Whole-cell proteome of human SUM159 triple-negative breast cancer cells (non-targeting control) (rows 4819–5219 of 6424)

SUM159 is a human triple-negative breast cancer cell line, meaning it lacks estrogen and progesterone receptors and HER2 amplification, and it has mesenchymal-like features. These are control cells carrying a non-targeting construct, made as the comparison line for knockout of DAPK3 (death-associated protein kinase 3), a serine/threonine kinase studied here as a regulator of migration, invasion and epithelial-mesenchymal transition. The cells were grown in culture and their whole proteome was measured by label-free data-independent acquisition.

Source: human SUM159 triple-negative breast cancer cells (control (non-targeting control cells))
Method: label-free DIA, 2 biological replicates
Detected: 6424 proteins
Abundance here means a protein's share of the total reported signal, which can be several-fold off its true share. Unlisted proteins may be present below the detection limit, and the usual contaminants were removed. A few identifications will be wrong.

MON1A (Vacuolar fusion protein MON1 homolog A) [8.2 ppm]
ANXA3 (Annexin A3) [8.2 ppm]
ZBTB40 (Zinc finger and BTB domain-containing protein 40) [8.1 ppm]
BTD (Biotinidase) [8.1 ppm]
CDCA5 (Sororin) [8.1 ppm]
HSPBAP1 (HSPB1-associated protein 1) [8.1 ppm]
MIA2 (Melanoma inhibitory activity protein 2) [8.1 ppm]
BMAL1 (Basic helix-loop-helix ARNT-like protein 1) [8.1 ppm]
APC (Adenomatous polyposis coli protein) [8.1 ppm]
XPO6 (Exportin-6) [8.1 ppm]
STK38L (Serine/threonine-protein kinase 38-like) [8.1 ppm]
HIVEP2 (Transcription factor HIVEP2) [8.1 ppm]
SIKE1 (Suppressor of IKBKE 1) [8.1 ppm]
GDA (Guanine deaminase) [8.1 ppm]
TMA7 (Translation machinery-associated protein 7) [8.1 ppm]
IL1A (Interleukin-1 alpha) [8.1 ppm]
PRMT9 (Protein arginine N-methyltransferase 9) [8.1 ppm]
CASP2 (Caspase-2) [8.1 ppm]
PTPRK (Receptor-type tyrosine-protein phosphatase kappa) [8.1 ppm]
ANO6 (Anoctamin-6) [8.1 ppm]
ZFYVE21 (Zinc finger FYVE domain-containing protein 21) [8.1 ppm]
POLR2M (DNA-directed RNA polymerase II subunit GRINL1A) [8 ppm]
TIGD2 (Tigger transposable element-derived protein 2) [8 ppm]
KPTN (KICSTOR complex protein kaptin) [8 ppm]
ISOC2 (Isochorismatase domain-containing protein 2) [8 ppm]
TXNL4B (Thioredoxin-like protein 4B) [8 ppm]
PSMG4 (Proteasome assembly chaperone 4) [8 ppm]
MOB2 (MOB kinase activator 2) [8 ppm]
CKAP2 (Cytoskeleton-associated protein 2) [8 ppm]
VPS26C (Vacuolar protein sorting-associated protein 26C) [8 ppm]
ISCA2 (Iron-sulfur cluster assembly 2 homolog, mitochondrial) [8 ppm]
COQ6 (Ubiquinone biosynthesis monooxygenase COQ6, mitochondrial) [8 ppm]
ZNF639 (Zinc finger protein 639) [8 ppm]
CCDC85B (Coiled-coil domain-containing protein 85B) [8 ppm]
CWC25 (Pre-mRNA-splicing factor CWC25 homolog) [8 ppm]
PRKD3 (Serine/threonine-protein kinase D3) [8 ppm]
ALKBH4 (Alpha-ketoglutarate-dependent dioxygenase alkB homolog 4) [8 ppm]
ZNF692 (Zinc finger protein 692) [8 ppm]
FGFR1OP2 (FGFR1 oncogene partner 2) [8 ppm]
SAPCD2 (Suppressor APC domain-containing protein 2) [8 ppm]
TRIM24 (Transcription intermediary factor 1-alpha) [8 ppm]
NCSTN (Nicastrin) [8 ppm]
JMY (Junction-mediating and -regulatory protein) [7.9 ppm]
WDR45B (WD repeat domain phosphoinositide-interacting protein 3) [7.9 ppm]
EPC2 (Enhancer of polycomb homolog 2) [7.9 ppm]
ZNF532 (Zinc finger protein 532) [7.9 ppm]
SUV39H2 (Histone-lysine N-methyltransferase SUV39H2) [7.9 ppm]
CFAP97 (Cilia- and flagella-associated protein 97) [7.9 ppm]
AP3S2 (AP-3 complex subunit sigma-2) [7.9 ppm]
ZMAT5 (Zinc finger matrin-type protein 5) [7.9 ppm]
DDX28 (Probable ATP-dependent RNA helicase DDX28) [7.9 ppm]
UBE3B (Ubiquitin-protein ligase E3B) [7.9 ppm]
ATG2B (Autophagy-related protein 2 homolog B) [7.9 ppm]
SSH3 (Protein phosphatase Slingshot homolog 3) [7.9 ppm]
SH2D4A (SH2 domain-containing protein 4A) [7.9 ppm]
MAGI3 (Membrane-associated guanylate kinase, WW and PDZ domain-containing protein 3) [7.9 ppm]
ERLIN1 (Erlin-1) [7.9 ppm]
DCUN1D3 (DCN1-like protein 3) [7.9 ppm]
SNAPC1 (snRNA-activating protein complex subunit 1) [7.9 ppm]
HELZ2 (3'-5' exoribonuclease HELZ2) [7.8 ppm]
DCUN1D4 (DCN1-like protein 4) [7.8 ppm]
NDUFB9 (NADH dehydrogenase [ubiquinone] 1 beta subcomplex subunit 9) [7.8 ppm]
SLC26A2 (Sulfate transporter) [7.8 ppm]
OGFOD3 (2-oxoglutarate and iron-dependent oxygenase domain-containing protein 3) [7.8 ppm]
ZCCHC7 (Zinc finger CCHC domain-containing protein 7) [7.8 ppm]
KANK1 (KN motif and ankyrin repeat domain-containing protein 1) [7.8 ppm]
UBASH3B (Ubiquitin-associated and SH3 domain-containing protein B) [7.8 ppm]
ZBTB20 (Zinc finger and BTB domain-containing protein 20) [7.8 ppm]
ARHGEF17 (Rho guanine nucleotide exchange factor 17) [7.8 ppm]
C17orf75 (Protein Njmu-R1) [7.8 ppm]
RAD54B (DNA repair and recombination protein RAD54B) [7.8 ppm]
GRN (Progranulin) [7.8 ppm]
NADSYN1 (Glutamine-dependent NAD(+) synthetase) [7.8 ppm]
POMK (Protein O-mannose kinase) [7.8 ppm]
ACSL5 (Long-chain-fatty-acid--CoA ligase 5) [7.8 ppm]
NDUFB4 (NADH dehydrogenase [ubiquinone] 1 beta subcomplex subunit 4) [7.8 ppm]
AKAP10 (A-kinase anchor protein 10, mitochondrial) [7.8 ppm]
SOS1 (Son of sevenless homolog 1) [7.8 ppm]
NMRAL1 (NmrA-like family domain-containing protein 1) [7.8 ppm]
SENP7 (Sentrin-specific protease 7) [7.8 ppm]
PUS10 (tRNA pseudouridine synthase Pus10) [7.7 ppm]
REEP4 (Receptor expression-enhancing protein 4) [7.7 ppm]
GTPBP6 (Putative GTP-binding protein 6) [7.7 ppm]
TERF1 (Telomeric repeat-binding factor 1) [7.7 ppm]
PCCB (Propionyl-CoA carboxylase beta chain, mitochondrial) [7.7 ppm]
OSTF1 (Osteoclast-stimulating factor 1) [7.7 ppm]
CLIP2 (CAP-Gly domain-containing linker protein 2) [7.7 ppm]
UGGT2 (UDP-glucose:glycoprotein glucosyltransferase 2) [7.7 ppm]
TDRD7 (Tudor domain-containing protein 7) [7.7 ppm]
COL12A1 (Collagen alpha-1(XII) chain) [7.7 ppm]
TTPAL (Alpha-tocopherol transfer protein-like) [7.7 ppm]
ZNF316 (Zinc finger protein 316) [7.7 ppm]
LIMK1 (LIM domain kinase 1) [7.7 ppm]
TNKS (Poly [ADP-ribose] polymerase tankyrase-1) [7.7 ppm]
PHAF1 (Phagosome assembly factor 1) [7.7 ppm]
HSPA2 (Heat shock-related 70 kDa protein 2) [7.7 ppm]
SSNA1 (Microtubule nucleation factor SSNA1) [7.6 ppm]
ALG13 (UDP-N-acetylglucosamine transferase subunit ALG13) [7.6 ppm]
MAP2K3 (Dual specificity mitogen-activated protein kinase kinase 3) [7.6 ppm]
CPPED1 (Serine/threonine-protein phosphatase CPPED1) [7.6 ppm]
GFOD1 (Glucose-fructose oxidoreductase domain-containing protein 1) [7.6 ppm]
FANCG (Fanconi anemia group G protein) [7.6 ppm]
TRMT112 (Multifunctional methyltransferase subunit TRM112-like protein) [7.6 ppm]
DYNC2I2 (Cytoplasmic dynein 2 intermediate chain 2) [7.6 ppm]
NAXD (ATP-dependent (S)-NAD(P)H-hydrate dehydratase) [7.6 ppm]
PEBP1 (Phosphatidylethanolamine-binding protein 1) [7.6 ppm]
ABI3BP (Target of Nesh-SH3) [7.6 ppm]
NUF2 (Kinetochore protein Nuf2) [7.5 ppm]
DPH6 (Diphthine--ammonia ligase) [7.5 ppm]
SPECC1 (Cytospin-B) [7.5 ppm]
BRIP1 (Fanconi anemia group J protein) [7.5 ppm]
TTC39C (Tetratricopeptide repeat protein 39C) [7.5 ppm]
MTF1 (Metal regulatory transcription factor 1) [7.5 ppm]
TOP3A (DNA topoisomerase 3-alpha) [7.5 ppm]
CCP110 (Centriolar coiled-coil protein of 110 kDa) [7.5 ppm]
ZKSCAN8 (Zinc finger protein with KRAB and SCAN domains 8) [7.5 ppm]
CNOT8 (CCR4-NOT transcription complex subunit 8) [7.5 ppm]
ARHGAP32 (Rho GTPase-activating protein 32) [7.5 ppm]
NEDD4 (E3 ubiquitin-protein ligase NEDD4) [7.5 ppm]
KLHDC4 (Kelch domain-containing protein 4) [7.5 ppm]
GBA2 (Non-lysosomal glucosylceramidase) [7.5 ppm]
PBX2 (Pre-B-cell leukemia transcription factor 2) [7.4 ppm]
RFWD3 (E3 ubiquitin-protein ligase RFWD3) [7.4 ppm]
ZNRD2 (Protein ZNRD2) [7.4 ppm]
IMP4 (U3 small nucleolar ribonucleoprotein protein IMP4) [7.4 ppm]
ACTR5 (Actin-related protein 5) [7.4 ppm]
VPS41 (Vacuolar protein sorting-associated protein 41 homolog) [7.4 ppm]
SLC25A11 (Mitochondrial 2-oxoglutarate/malate carrier protein) [7.4 ppm]
TREX1 (Three-prime repair exonuclease 1) [7.4 ppm]
COQ7 (NADPH-dependent 3-demethoxyubiquinone 3-hydroxylase, mitochondrial) [7.4 ppm]
SUV39H1 (Histone-lysine N-methyltransferase SUV39H1) [7.4 ppm]
VRK3 (Serine/threonine-protein kinase VRK3) [7.4 ppm]
HSCB (Iron-sulfur cluster co-chaperone protein HscB) [7.4 ppm]
USP38 (Ubiquitin carboxyl-terminal hydrolase 38) [7.4 ppm]
RNF169 (E3 ubiquitin-protein ligase RNF169) [7.4 ppm]
ZNF195 (Zinc finger protein 195) [7.4 ppm]
ZNF512B (Zinc finger protein 512B) [7.4 ppm]
AJUBA (LIM domain-containing protein ajuba) [7.4 ppm]
GRK6 (G protein-coupled receptor kinase 6) [7.4 ppm]
NEBL (Nebulette) [7.4 ppm]
CEP350 (Centrosome-associated protein 350) [7.3 ppm]
ZZZ3 (ZZ-type zinc finger-containing protein 3) [7.3 ppm]
PER1 (Period circadian protein homolog 1) [7.3 ppm]
STXBP2 (Syntaxin-binding protein 2) [7.3 ppm]
TBCK (TBC domain-containing protein kinase-like protein) [7.3 ppm]
AP1G2 (AP-1 complex subunit gamma-like 2) [7.3 ppm]
MADD (MAP kinase-activating death domain protein) [7.3 ppm]
ERCC8 (DNA excision repair protein ERCC-8) [7.3 ppm]
JRKL (Jerky protein homolog-like) [7.3 ppm]
KIDINS220 (Kinase D-interacting substrate of 220 kDa) [7.3 ppm]
SEC14L1 (SEC14-like protein 1) [7.3 ppm]
IFT122 (Intraflagellar transport protein 122 homolog) [7.3 ppm]
SURF6 (Surfeit locus protein 6) [7.3 ppm]
IP6K1 (Inositol hexakisphosphate kinase 1) [7.3 ppm]
NDUFAB1 (Acyl carrier protein, mitochondrial) [7.3 ppm]
ALKBH8 (tRNA (carboxymethyluridine(34)-5-O)-methyltransferase ALKBH8) [7.2 ppm]
STOML1 (Stomatin-like protein 1) [7.2 ppm]
EML1 (Echinoderm microtubule-associated protein-like 1) [7.2 ppm]
DUS1L (tRNA-dihydrouridine(16/17) synthase [NAD(P)(+)]-like) [7.2 ppm]
WDR62 (WD repeat-containing protein 62) [7.2 ppm]
CNOT6 (CCR4-NOT transcription complex subunit 6) [7.2 ppm]
GANC (Neutral alpha-glucosidase C) [7.2 ppm]
BORCS5 (BLOC-1-related complex subunit 5) [7.2 ppm]
PHF1 (PHD finger protein 1) [7.2 ppm]
ABITRAM (Protein Abitram) [7.2 ppm]
TRIM41 (E3 ubiquitin-protein ligase TRIM41) [7.2 ppm]
LYSMD2 (LysM and putative peptidoglycan-binding domain-containing protein 2) [7.2 ppm]
TMEM68 (DGAT1/2-independent enzyme synthesizing storage lipids) [7.2 ppm]
STXBP1 (Syntaxin-binding protein 1) [7.2 ppm]
HSP90AB4P (Putative heat shock protein HSP 90-beta 4) [7.2 ppm]
MTIF2 (Translation initiation factor IF-2, mitochondrial) [7.2 ppm]
MARK1 (Serine/threonine-protein kinase MARK1) [7.2 ppm]
TFAP4 (Transcription factor AP-4) [7.2 ppm]
RAD17 (Cell cycle checkpoint protein RAD17) [7.2 ppm]
RIPK4 (Receptor-interacting serine/threonine-protein kinase 4) [7.2 ppm]
IPO8 (Importin-8) [7.1 ppm]
NDOR1 (NADPH-dependent diflavin oxidoreductase 1) [7.1 ppm]
PAXX (Protein PAXX) [7.1 ppm]
ZFYVE9 (Zinc finger FYVE domain-containing protein 9) [7.1 ppm]
CHKA (Choline kinase alpha) [7.1 ppm]
COL1A1 (Collagen alpha-1(I) chain) [7.1 ppm]
NECTIN2 (Nectin-2) [7.1 ppm]
KAT2A (Histone acetyltransferase KAT2A) [7.1 ppm]
PTPMT1 (Phosphatidylglycerophosphatase and protein-tyrosine phosphatase 1) [7.1 ppm]
NBR1 (Next to BRCA1 gene 1 protein) [7.1 ppm]
UBTD2 (Ubiquitin domain-containing protein 2) [7.1 ppm]
TXNDC16 (Thioredoxin domain-containing protein 16) [7.1 ppm]
DDX60 (Probable ATP-dependent RNA helicase DDX60) [7.1 ppm]
DNAJC19 (Mitochondrial import inner membrane translocase subunit TIM14) [7.1 ppm]
TADA1 (Transcriptional adapter 1) [7 ppm]
POLR2D (DNA-directed RNA polymerase II subunit RPB4) [7 ppm]
SASS6 (Spindle assembly abnormal protein 6 homolog) [7 ppm]
NIBAN1 (Protein Niban 1) [7 ppm]
PREX1 (Phosphatidylinositol 3,4,5-trisphosphate-dependent Rac exchanger 1 protein) [7 ppm]
PHF12 (PHD finger protein 12) [7 ppm]
SESTD1 (SEC14 domain and spectrin repeat-containing protein 1) [7 ppm]
FBXO21 (F-box only protein 21) [7 ppm]
SIK3 (Serine/threonine-protein kinase SIK3) [7 ppm]
CENPL (Centromere protein L) [7 ppm]
PNPLA2 (Patatin-like phospholipase domain-containing protein 2) [7 ppm]
SRR (Serine racemase) [7 ppm]
TMEM192 (Transmembrane protein 192) [7 ppm]
PSMB10 (Proteasome subunit beta type-10) [7 ppm]
MSANTD4 (Myb/SANT-like DNA-binding domain-containing protein 4) [7 ppm]
DGKZ (Diacylglycerol kinase zeta) [7 ppm]
CPS1 (Carbamoyl-phosphate synthase [ammonia], mitochondrial) [7 ppm]
CKS1B (Cyclin-dependent kinases regulatory subunit 1) [7 ppm]
PPIP5K2 (Inositol hexakisphosphate and diphosphoinositol-pentakisphosphate kinase 2) [7 ppm]
COMMD10 (COMM domain-containing protein 10) [6.9 ppm]
KDM6A (Lysine-specific demethylase 6A) [6.9 ppm]
MRPL15 (Large ribosomal subunit protein uL15m) [6.9 ppm]
MBLAC1 (Metallo-beta-lactamase domain-containing protein 1) [6.9 ppm]
ARMC5 (Armadillo repeat-containing protein 5) [6.9 ppm]
ETFDH (Electron transfer flavoprotein-ubiquinone oxidoreductase, mitochondrial) [6.9 ppm]
PPOX (Protoporphyrinogen oxidase) [6.9 ppm]
RAI1 (Retinoic acid-induced protein 1) [6.9 ppm]
CES1 (Liver carboxylesterase 1) [6.9 ppm]
BNC1 (Zinc finger protein basonuclin-1) [6.9 ppm]
SNAPC4 (snRNA-activating protein complex subunit 4) [6.9 ppm]
KIAA0930 (Uncharacterized protein KIAA0930) [6.9 ppm]
RBBP8 (DNA endonuclease RBBP8) [6.9 ppm]
DEF6 (Differentially expressed in FDCP 6 homolog) [6.9 ppm]
SMG7 (Nonsense-mediated mRNA decay factor SMG7) [6.9 ppm]
USP53 (Ubiquitin carboxyl-terminal hydrolase 53) [6.9 ppm]
GPT2 (Alanine aminotransferase 2) [6.9 ppm]
MTPAP (Poly(A) RNA polymerase, mitochondrial) [6.9 ppm]
DIPK1A (Divergent protein kinase domain 1A) [6.9 ppm]
STX8 (Syntaxin-8) [6.9 ppm]
DENND4C (DENN domain-containing protein 4C) [6.9 ppm]
TMSB10 (Thymosin beta-10) [6.9 ppm]
DIS3L (DIS3-like exonuclease 1) [6.9 ppm]
KDM7A (Lysine-specific demethylase 7A) [6.9 ppm]
NBEAL2 (Neurobeachin-like protein 2) [6.9 ppm]
ZNF184 (Zinc finger protein 184) [6.9 ppm]
MSL3 (MSL complex subunit 3) [6.8 ppm]
CENPC (Centromere protein C) [6.8 ppm]
ECD (Protein ecdysoneless homolog) [6.8 ppm]
DCTN5 (Dynactin subunit 5) [6.8 ppm]
VPS13D (Intermembrane lipid transfer protein VPS13D) [6.8 ppm]
POLB (DNA polymerase beta) [6.8 ppm]
ZNF277 (Zinc finger protein 277) [6.8 ppm]
ARHGEF16 (Rho guanine nucleotide exchange factor 16) [6.8 ppm]
MED13L (Mediator of RNA polymerase II transcription subunit 13-like) [6.8 ppm]
MBD3 (Methyl-CpG-binding domain protein 3) [6.8 ppm]
ZYG11B (Protein zyg-11 homolog B) [6.8 ppm]
IL18R1 (Interleukin-18 receptor 1) [6.8 ppm]
SNX30 (Sorting nexin-30) [6.8 ppm]
TAF6L (TAF6-like RNA polymerase II p300/CBP-associated factor-associated factor 65 kDa subunit 6L) [6.8 ppm]
RBM18 (Probable RNA-binding protein 18) [6.8 ppm]
ZNF140 (Zinc finger protein 140) [6.8 ppm]
WDFY3 (WD repeat and FYVE domain-containing protein 3) [6.8 ppm]
KIF3B (Kinesin-like protein KIF3B) [6.7 ppm]
YME1L1 (ATP-dependent zinc metalloprotease YME1L1) [6.7 ppm]
HECTD4 (Probable E3 ubiquitin-protein ligase HECTD4) [6.7 ppm]
RASA2 (Ras GTPase-activating protein 2) [6.7 ppm]
KIF20A (Kinesin-like protein KIF20A) [6.7 ppm]
HAUS7 (HAUS augmin-like complex subunit 7) [6.7 ppm]
RNF187 (E3 ubiquitin-protein ligase RNF187) [6.7 ppm]
IQSEC1 (IQ motif and SEC7 domain-containing protein 1) [6.7 ppm]
KDM4A (Lysine-specific demethylase 4A) [6.7 ppm]
ZBTB33 (Transcriptional regulator Kaiso) [6.7 ppm]
DHRS7B (Dehydrogenase/reductase SDR family member 7B) [6.7 ppm]
SUMO1 (Small ubiquitin-related modifier 1) [6.7 ppm]
PHKA2 (Phosphorylase b kinase regulatory subunit alpha, liver isoform) [6.7 ppm]
ZCCHC2 (Zinc finger CCHC domain-containing protein 2) [6.7 ppm]
RIGI (Antiviral innate immune response receptor RIG-I) [6.7 ppm]
DGLUCY (D-glutamate cyclase, mitochondrial) [6.7 ppm]
CASP8AP2 (CASP8-associated protein 2) [6.7 ppm]
IPO13 (Importin-13) [6.7 ppm]
ZNF462 (Zinc finger protein 462) [6.7 ppm]
NAA40 (N-alpha-acetyltransferase 40) [6.7 ppm]
NFU1 (NFU1 iron-sulfur cluster scaffold homolog, mitochondrial) [6.7 ppm]
RALGAPB (Ral GTPase-activating protein subunit beta) [6.7 ppm]
ZC3H15 (Zinc finger CCCH domain-containing protein 15) [6.7 ppm]
MRPL20 (Large ribosomal subunit protein bL20m) [6.7 ppm]
SECISBP2 (Selenocysteine insertion sequence-binding protein 2) [6.7 ppm]
CCDC88A (Girdin) [6.6 ppm]
RPP14 (Ribonuclease P protein subunit p14) [6.6 ppm]
SLCO4A1 (Solute carrier organic anion transporter family member 4A1) [6.6 ppm]
FUT11 (GDP-fucose protein O-fucosyltransferase 4) [6.6 ppm]
SCD (Stearoyl-CoA desaturase) [6.6 ppm]
ATXN7L3 (Ataxin-7-like protein 3) [6.6 ppm]
RFX5 (DNA-binding protein RFX5) [6.6 ppm]
ACBD6 (Acyl-CoA-binding domain-containing protein 6) [6.6 ppm]
PARS2 (Probable proline--tRNA ligase, mitochondrial) [6.6 ppm]
FARP2 (FERM, ARHGEF and pleckstrin domain-containing protein 2) [6.6 ppm]
EPG5 (Ectopic P granules protein 5 homolog) [6.6 ppm]
ZMAT3 (Zinc finger matrin-type protein 3) [6.6 ppm]
PNPLA8 (Calcium-independent phospholipase A2-gamma) [6.6 ppm]
BLZF1 (Golgin-45) [6.6 ppm]
RGL2 (Ral guanine nucleotide dissociation stimulator-like 2) [6.6 ppm]
KIF7 (Kinesin-like protein KIF7) [6.6 ppm]
DIP2A (Disco-interacting protein 2 homolog A) [6.6 ppm]
LEMD3 (Inner nuclear membrane protein Man1) [6.6 ppm]
GNAI3 (Guanine nucleotide-binding protein G(i) subunit alpha-3) [6.5 ppm]
TEX2 (Testis-expressed protein 2) [6.5 ppm]
MLLT10 (Protein AF-10) [6.5 ppm]
DUSP11 (RNA/RNP complex-1-interacting phosphatase) [6.5 ppm]
FBXL8 (F-box/LRR-repeat protein 8) [6.5 ppm]
LSM11 (U7 snRNA-associated Sm-like protein LSm11) [6.5 ppm]
ABL2 (Tyrosine-protein kinase ABL2) [6.5 ppm]
RALGAPA1 (Ral GTPase-activating protein subunit alpha-1) [6.5 ppm]
PIAS1 (E3 SUMO-protein ligase PIAS1) [6.5 ppm]
ULK3 (Serine/threonine-protein kinase ULK3) [6.5 ppm]
ZNF410 (Zinc finger protein 410) [6.5 ppm]
RGP1 (RAB6A-GEF complex partner protein 2) [6.5 ppm]
EPC1 (Enhancer of polycomb homolog 1) [6.5 ppm]
ZFAND6 (AN1-type zinc finger protein 6) [6.5 ppm]
PANK2 (Pantothenate kinase 2, mitochondrial) [6.5 ppm]
IFT74 (Intraflagellar transport protein 74 homolog) [6.5 ppm]
SH3TC1 (SH3 domain and tetratricopeptide repeat-containing protein 1) [6.5 ppm]
ANKRD49 (Ankyrin repeat domain-containing protein 49) [6.5 ppm]
TXNDC9 (Thioredoxin domain-containing protein 9) [6.5 ppm]
RP2 (Protein XRP2) [6.5 ppm]
PRR12 (Proline-rich protein 12) [6.5 ppm]
PWWP2A (PWWP domain-containing protein 2A) [6.5 ppm]
ZNF672 (Zinc finger protein 672) [6.5 ppm]
LGMN (Legumain) [6.4 ppm]
RNF216 (E3 ubiquitin-protein ligase RNF216) [6.4 ppm]
ZFYVE1 (Zinc finger FYVE domain-containing protein 1) [6.4 ppm]
PDP1 ([Pyruvate dehydrogenase [acetyl-transferring]]-phosphatase 1, mitochondrial) [6.4 ppm]
TYK2 (Non-receptor tyrosine-protein kinase TYK2) [6.4 ppm]
RIN2 (Ras and Rab interactor 2) [6.4 ppm]
CHCHD4 (Mitochondrial intermembrane space import and assembly protein 40) [6.4 ppm]
ZNF696 (Zinc finger protein 696) [6.4 ppm]
IFT172 (Intraflagellar transport protein 172 homolog) [6.4 ppm]
PRR14L (Protein PRR14L) [6.4 ppm]
AMOTL2 (Angiomotin-like protein 2) [6.4 ppm]
GTF2H3 (General transcription factor IIH subunit 3) [6.4 ppm]
GORAB (RAB6-interacting golgin) [6.4 ppm]
MACO1 (Macoilin) [6.4 ppm]
RLIG1 (RNA ligase 1) [6.4 ppm]
ETV5 (ETS translocation variant 5) [6.4 ppm]
MAST4 (Microtubule-associated serine/threonine-protein kinase 4) [6.4 ppm]
ZNF217 (Zinc finger protein 217) [6.4 ppm]
EXD2 (Exonuclease 3'-5' domain-containing protein 2) [6.4 ppm]
AKAP11 (A-kinase anchor protein 11) [6.3 ppm]
DCAF10 (DDB1- and CUL4-associated factor 10) [6.3 ppm]
MARCHF5 (E3 ubiquitin-protein ligase MARCHF5) [6.3 ppm]
PPP1R15A (Protein phosphatase 1 regulatory subunit 15A) [6.3 ppm]
ATP5PD (ATP synthase peripheral stalk subunit d, mitochondrial) [6.3 ppm]
USE1 (Vesicle transport protein USE1) [6.3 ppm]
UPF3B (Regulator of nonsense transcripts 3B) [6.3 ppm]
STRIP1 (Striatin-interacting protein 1) [6.3 ppm]
IRAK2 (Interleukin-1 receptor-associated kinase-like 2) [6.3 ppm]
APTX (Aprataxin) [6.3 ppm]
RAPGEF1 (Rap guanine nucleotide exchange factor 1) [6.3 ppm]
AKAP1 (A-kinase anchor protein 1, mitochondrial) [6.3 ppm]
TLR2 (Toll-like receptor 2) [6.3 ppm]
TUBGCP5 (Gamma-tubulin complex component 5) [6.3 ppm]
APLF (Aprataxin and PNK-like factor) [6.3 ppm]
PTPN13 (Tyrosine-protein phosphatase non-receptor type 13) [6.3 ppm]
MTCH1 (Mitochondrial carrier homolog 1) [6.2 ppm]
ACVR1 (Activin receptor type-1) [6.2 ppm]
GTPBP3 (5-taurinomethyluridine-[tRNA] synthase subunit GTPB3, mitochondrial) [6.2 ppm]
GIGYF1 (GRB10-interacting GYF protein 1) [6.2 ppm]
CLMP (CXADR-like membrane protein) [6.2 ppm]
DENND5A (DENN domain-containing protein 5A) [6.2 ppm]
ZNF385B (Zinc finger protein 385B) [6.2 ppm]
MAP4K3 (Mitogen-activated protein kinase kinase kinase kinase 3) [6.2 ppm]
EDRF1 (Erythroid differentiation-related factor 1) [6.2 ppm]
GAS6 (Growth arrest-specific protein 6) [6.2 ppm]
ARHGEF5 (Rho guanine nucleotide exchange factor 5) [6.2 ppm]
GEN1 (Flap endonuclease GEN homolog 1) [6.2 ppm]
OFD1 (Centriole and centriolar satellite protein OFD1) [6.2 ppm]
ITPRIP (Inositol 1,4,5-trisphosphate receptor-interacting protein) [6.2 ppm]
DNAJB2 (DnaJ homolog subfamily B member 2) [6.2 ppm]
RSRC1 (Serine/Arginine-related protein 53) [6.2 ppm]
HIVEP1 (Zinc finger protein 40) [6.2 ppm]
RAB4B (Ras-related protein Rab-4B) [6.2 ppm]
COL18A1 (Collagen alpha-1(XVIII) chain) [6.1 ppm]
HYCC1 (Hyccin) [6.1 ppm]
HTRA3 (Serine protease HTRA3) [6.1 ppm]
POLI (DNA polymerase iota) [6.1 ppm]
RIMOC1 (RAB7A-interacting MON1-CCZ1 complex subunit 1) [6.1 ppm]
ANKRD16 (Ankyrin repeat domain-containing protein 16) [6.1 ppm]
PRKD1 (Serine/threonine-protein kinase D1) [6.1 ppm]
NDST1 (Bifunctional heparan sulfate N-deacetylase/N-sulfotransferase 1) [6.1 ppm]
PDPR (Pyruvate dehydrogenase phosphatase regulatory subunit, mitochondrial) [6.1 ppm]
ATP5PB (ATP synthase peripheral stalk subunit b, mitochondrial) [6.1 ppm]
IFT56 (Intraflagellar transport protein 56) [6.1 ppm]
HMGXB4 (HMG domain-containing protein 4) [6.1 ppm]
LAMB2 (Laminin subunit beta-2) [6.1 ppm]
GOLGA7 (Golgin subfamily A member 7) [6.1 ppm]
TRIM22 (E3 ubiquitin-protein ligase TRIM22) [6.1 ppm]
TRPS1 (Zinc finger transcription factor Trps1) [6.1 ppm]
TEP1 (Telomerase protein component 1) [6.1 ppm]
UBN2 (Ubinuclein-2) [6.1 ppm]
GOLM2 (Protein GOLM2) [6 ppm]
MRPL14 (Large ribosomal subunit protein uL14m) [6 ppm]
GUSB (Beta-glucuronidase) [6 ppm]
COBLL1 (Cordon-bleu protein-like 1) [6 ppm]
ATAD2B (ATPase family AAA domain-containing protein 2B) [6 ppm]
TMEM259 (Membralin) [6 ppm]
WDR73 (Integrator complex assembly factor WDR73) [6 ppm]
NKAPD1 (Uncharacterized protein NKAPD1) [6 ppm]
FBXL12 (F-box/LRR-repeat protein 12) [6 ppm]
MTCH2 (Mitochondrial carrier homolog 2) [6 ppm]
PTPN14 (Tyrosine-protein phosphatase non-receptor type 14) [6 ppm]
CEP131 (Centrosomal protein of 131 kDa) [6 ppm]
MAML2 (Mastermind-like protein 2) [6 ppm]